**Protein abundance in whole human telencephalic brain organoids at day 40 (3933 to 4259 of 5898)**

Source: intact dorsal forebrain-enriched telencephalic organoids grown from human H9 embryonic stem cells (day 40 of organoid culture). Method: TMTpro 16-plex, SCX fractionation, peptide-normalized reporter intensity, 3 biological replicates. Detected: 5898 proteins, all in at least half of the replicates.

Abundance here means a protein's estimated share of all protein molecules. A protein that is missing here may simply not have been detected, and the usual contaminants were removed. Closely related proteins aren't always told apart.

| rank | gene | abundance (ppm) |
| --- | --- | --- |
| 3933 | HEMK2 | 45 |
| 3934 | ZNF768 | 44 |
| 3935 | LIMCH1 | 44 |
| 3936 | ARL15 | 44 |
| 3937 | NEUROD2 | 44 |
| 3938 | ANXA4 | 44 |
| 3939 | INPP5K | 44 |
| 3940 | FRA10AC1 | 44 |
| 3941 | TRRAP | 44 |
| 3942 | NEGR1 | 44 |
| 3943 | SFSWAP | 44 |
| 3944 | MRC2 | 44 |
| 3945 | TMEM63B | 44 |
| 3946 | EXOSC10 | 44 |
| 3947 | ZNF48 | 44 |
| 3948 | TXNIP | 44 |
| 3949 | COG5 | 44 |
| 3950 | ACTR6 | 44 |
| 3951 | SUZ12 | 44 |
| 3952 | MAPKAPK3 | 44 |
| 3953 | WNK2 | 44 |
| 3954 | PRRC2A | 44 |
| 3955 | THNSL1 | 44 |
| 3956 | CELF4 | 44 |
| 3957 | PCYOX1L | 44 |
| 3958 | CRYM | 44 |
| 3959 | ARFGEF1 | 44 |
| 3960 | OPHN1 | 44 |
| 3961 | IFT46 | 44 |
| 3962 | COG1 | 44 |
| 3963 | INTS13 | 44 |
| 3964 | DDHD2 | 44 |
| 3965 | SWAP70 | 44 |
| 3966 | TMTC4 | 44 |
| 3967 | HS2ST1 | 44 |
| 3968 | ATP2C1 | 44 |
| 3969 | DMAC2 | 43 |
| 3970 | AKAP9 | 43 |
| 3971 | TRUB1 | 43 |
| 3972 | CAMK2B | 43 |
| 3973 | ATXN3 | 43 |
| 3974 | SEMA4C | 43 |
| 3975 | FNBP1 | 43 |
| 3976 | HS6ST2 | 43 |
| 3977 | NAA16 | 43 |
| 3978 | MAIP1 | 43 |
| 3979 | NAGLU | 43 |
| 3980 | PHACTR4 | 43 |
| 3981 | TRIM65 | 43 |
| 3982 | KDM3A | 43 |
| 3983 | NACA | 43 |
| 3984 | NRBP2 | 43 |
| 3985 | PPP4R1 | 43 |
| 3986 | PRIM1 | 43 |
| 3987 | PATL1 | 43 |
| 3988 | CSPG5 | 43 |
| 3989 | STAM2 | 43 |
| 3990 | WDR11 | 43 |
| 3991 | GPN2 | 43 |
| 3992 | MTIF3 | 43 |
| 3993 | CYGB | 42 |
| 3994 | TIMM23 | 42 |
| 3995 | RIPOR1 | 42 |
| 3996 | QSOX2 | 42 |
| 3997 | PTTG1IP | 42 |
| 3998 | SEC24A | 42 |
| 3999 | BHMT2 | 42 |
| 4000 | SOWAHC | 42 |
| 4001 | FBXO45 | 42 |
| 4002 | IFT81 | 42 |
| 4003 | FBXL18 | 42 |
| 4004 | ARL6IP4 | 42 |
| 4005 | ZNF460 | 42 |
| 4006 | PAK5 | 42 |
| 4007 | GNPDA2 | 42 |
| 4008 | TMEM231 | 42 |
| 4009 | RFT1 | 42 |
| 4010 | ATL3 | 42 |
| 4011 | PLA2G15 | 42 |
| 4012 | GPRASP2 | 42 |
| 4013 | FBXL15 | 42 |
| 4014 | MIOS | 42 |
| 4015 | DBT | 42 |
| 4016 | SOAT1 | 42 |
| 4017 | ADPGK | 42 |
| 4018 | ETFDH | 42 |
| 4019 | FBXO3 | 42 |
| 4020 | VASH1 | 42 |
| 4021 | MOV10 | 42 |
| 4022 | FAM110B | 42 |
| 4023 | ENPP4 | 42 |
| 4024 | ARHGEF1 | 42 |
| 4025 | SLC16A2 | 42 |
| 4026 | WNT5A | 42 |
| 4027 | ERF | 42 |
| 4028 | KHDC4 | 42 |
| 4029 | KXD1 | 42 |
| 4030 | SLC5A6 | 42 |
| 4031 | NOL4 | 42 |
| 4032 | APOO | 42 |
| 4033 | GALK2 | 42 |
| 4034 | ACBD3 | 41 |
| 4035 | UBE2S | 41 |
| 4036 | RNF41 | 41 |
| 4037 | HTRA2 | 41 |
| 4038 | NFKBIB | 41 |
| 4039 | PPP6R2 | 41 |
| 4040 | SIRT1 | 41 |
| 4041 | DVL3 | 41 |
| 4042 | AKT3 | 41 |
| 4043 | CCDC117 | 41 |
| 4044 | SIN3B | 41 |
| 4045 | PIK3R2 | 41 |
| 4046 | IGSF21 | 41 |
| 4047 | KLF16 | 41 |
| 4048 | CNOT4 | 41 |
| 4049 | INTS10 | 41 |
| 4050 | BAZ1A | 41 |
| 4051 | NUDT19 | 41 |
| 4052 | RPS6KA5 | 41 |
| 4053 | FAIM | 41 |
| 4054 | EHBP1 | 41 |
| 4055 | NBN | 41 |
| 4056 | GSPT1 | 41 |
| 4057 | HIF1AN | 41 |
| 4058 | RNF126 | 41 |
| 4059 | GSTCD | 41 |
| 4060 | HMG20B | 41 |
| 4061 | PIP4P1 | 41 |
| 4062 | COL3A1 | 41 |
| 4063 | ZNF414 | 41 |
| 4064 | ALG5 | 41 |
| 4065 | MED18 | 41 |
| 4066 | ASCC3 | 41 |
| 4067 | PDCD10 | 41 |
| 4068 | GNL3L | 41 |
| 4069 | WNT7A | 41 |
| 4070 | GIT1 | 41 |
| 4071 | PPP2R5B | 41 |
| 4072 | DIAPH2 | 41 |
| 4073 | IRF3 | 40 |
| 4074 | MTHFD1L | 40 |
| 4075 | AGTPBP1 | 40 |
| 4076 | RILPL1 | 40 |
| 4077 | ANKS1A | 40 |
| 4078 | INTS1 | 40 |
| 4079 | CDK19 | 40 |
| 4080 | AFG2B | 40 |
| 4081 | CIP2A | 40 |
| 4082 | ARL10 | 40 |
| 4083 | RSBN1L | 40 |
| 4084 | FAM234A | 40 |
| 4085 | MYO9B | 40 |
| 4086 | TTC38 | 40 |
| 4087 | INTS7 | 40 |
| 4088 | GALNS | 40 |
| 4089 | TGFBI | 40 |
| 4090 | SETDB1 | 40 |
| 4091 | MTOR | 40 |
| 4092 | FERRY3 | 40 |
| 4093 | WASHC5 | 40 |
| 4094 | ARID4B | 40 |
| 4095 | CHST12 | 40 |
| 4096 | UIMC1 | 40 |
| 4097 | SPATA13 | 40 |
| 4098 | OSCP1 | 40 |
| 4099 | STK25 | 40 |
| 4100 | VRK3 | 40 |
| 4101 | UTP23 | 40 |
| 4102 | PATZ1 | 40 |
| 4103 | PARN | 40 |
| 4104 | STK38 | 40 |
| 4105 | MSRA | 40 |
| 4106 | PDP1 | 40 |
| 4107 | ZC3HAV1 | 40 |
| 4108 | SELENOK | 40 |
| 4109 | WDR3 | 40 |
| 4110 | ARSA | 39 |
| 4111 | PIK3C3 | 39 |
| 4112 | NID1 | 39 |
| 4113 | COQ5 | 39 |
| 4114 | IFI30 | 39 |
| 4115 | ASCC1 | 39 |
| 4116 | BNIP1 | 39 |
| 4117 | SRPK1 | 39 |
| 4118 | GRIP1 | 39 |
| 4119 | NOC4L | 39 |
| 4120 | BMERB1 | 39 |
| 4121 | RRP1 | 39 |
| 4122 | SLC2A8 | 39 |
| 4123 | ESYT1 | 39 |
| 4124 | MAP4K4 | 39 |
| 4125 | NSRP1 | 39 |
| 4126 | TBC1D9B | 39 |
| 4127 | LRATD2 | 39 |
| 4128 | GNE | 39 |
| 4129 | EP400 | 39 |
| 4130 | NSG2 | 39 |
| 4131 | PRKCB | 39 |
| 4132 | ADA | 39 |
| 4133 | SLC30A7 | 39 |
| 4134 | CAMSAP1 | 39 |
| 4135 | DDX39A | 39 |
| 4136 | ZFP36L2 | 39 |
| 4137 | SEPTIN8 | 39 |
| 4138 | AAR2 | 39 |
| 4139 | PCM1 | 39 |
| 4140 | SCN3B | 39 |
| 4141 | MAN1A2 | 39 |
| 4142 | MRM3 | 39 |
| 4143 | GAN | 39 |
| 4144 | RAPGEF1 | 39 |
| 4145 | THAP12 | 39 |
| 4146 | PBXIP1 | 39 |
| 4147 | MRPS5 | 39 |
| 4148 | IWS1 | 39 |
| 4149 | FUT8 | 39 |
| 4150 | UBE2L6 | 38 |
| 4151 | CC2D1A | 38 |
| 4152 | FBXO22 | 38 |
| 4153 | DMXL2 | 38 |
| 4154 | PI4KA | 38 |
| 4155 | VASP | 38 |
| 4156 | VIRMA | 38 |
| 4157 | CA14 | 38 |
| 4158 | NECTIN2 | 38 |
| 4159 | ABT1 | 38 |
| 4160 | TUBG1 | 38 |
| 4161 | KNSTRN | 38 |
| 4162 | WDR36 | 38 |
| 4163 | TIMELESS | 38 |
| 4164 | NDEL1 | 38 |
| 4165 | RTN4R | 38 |
| 4166 | GTF3C2 | 38 |
| 4167 | BRAP | 38 |
| 4168 | GPATCH8 | 38 |
| 4169 | MAN2C1 | 38 |
| 4170 | SRBD1 | 38 |
| 4171 | SHPK | 38 |
| 4172 | MAGI1 | 38 |
| 4173 | PWP2 | 38 |
| 4174 | RALGAPA1 | 38 |
| 4175 | CAMSAP3 | 38 |
| 4176 | TBK1 | 38 |
| 4177 | STON2 | 38 |
| 4178 | MAGT1 | 38 |
| 4179 | ING4 | 38 |
| 4180 | CUX1 | 37 |
| 4181 | PIAS4 | 37 |
| 4182 | ANKLE2 | 37 |
| 4183 | NSA2 | 37 |
| 4184 | UBP1 | 37 |
| 4185 | LRRN1 | 37 |
| 4186 | SYVN1 | 37 |
| 4187 | THTPA | 37 |
| 4188 | NECTIN1 | 37 |
| 4189 | PCIF1 | 37 |
| 4190 | VWA5A | 37 |
| 4191 | AUH | 37 |
| 4192 | PCOLCE2 | 37 |
| 4193 | ARX | 37 |
| 4194 | TADA1 | 37 |
| 4195 | ZNF740 | 37 |
| 4196 | RBM45 | 37 |
| 4197 | POT1 | 37 |
| 4198 | ABHD13 | 37 |
| 4199 | PRORP | 37 |
| 4200 | IPO4 | 37 |
| 4201 | NHERF2 | 37 |
| 4202 | EFHD1 | 37 |
| 4203 | TAF6L | 37 |
| 4204 | CLASP2 | 37 |
| 4205 | PCYT1B | 37 |
| 4206 | HDAC3 | 37 |
| 4207 | EMC4 | 37 |
| 4208 | ZBTB18 | 37 |
| 4209 | GOLGB1 | 37 |
| 4210 | ANGEL2 | 37 |
| 4211 | STIM2 | 37 |
| 4212 | SLC12A9 | 37 |
| 4213 | WDR74 | 37 |
| 4214 | TUB | 37 |
| 4215 | DOHH | 37 |
| 4216 | SPR | 37 |
| 4217 | GSN | 37 |
| 4218 | HOMER3 | 37 |
| 4219 | NFIB | 37 |
| 4220 | SYN2 | 37 |
| 4221 | MIEF1 | 37 |
| 4222 | QPCTL | 37 |
| 4223 | SCO1 | 37 |
| 4224 | NFS1 | 37 |
| 4225 | USP30 | 36 |
| 4226 | LMF2 | 36 |
| 4227 | CYHR1 | 36 |
| 4228 | CERS6 | 36 |
| 4229 | PHF3 | 36 |
| 4230 | ACOT8 | 36 |
| 4231 | PARD3 | 36 |
| 4232 | NUDT2 | 36 |
| 4233 | NUP35 | 36 |
| 4234 | VMA22 | 36 |
| 4235 | DDX56 | 36 |
| 4236 | PRKAB2 | 36 |
| 4237 | RAB33A | 36 |
| 4238 | NELL2 | 36 |
| 4239 | TUBGCP2 | 36 |
| 4240 | PTPN2 | 36 |
| 4241 | EMC1 | 36 |
| 4242 | PRPF18 | 36 |
| 4243 | ROBO2 | 36 |
| 4244 | PAWR | 36 |
| 4245 | LPCAT3 | 36 |
| 4246 | SEL1L | 36 |
| 4247 | WDR46 | 36 |
| 4248 | RIF1 | 36 |
| 4249 | WFS1 | 36 |
| 4250 | CHN1 | 36 |
| 4251 | MRI1 | 36 |
| 4252 | B4GALT7 | 36 |
| 4253 | LTV1 | 36 |
| 4254 | SYNJ1 | 36 |
| 4255 | SORBS1 | 36 |
| 4256 | TRIP6 | 36 |
| 4257 | C17orf75 | 36 |
| 4258 | DHODH | 36 |
| 4259 | HECTD3 | 36 |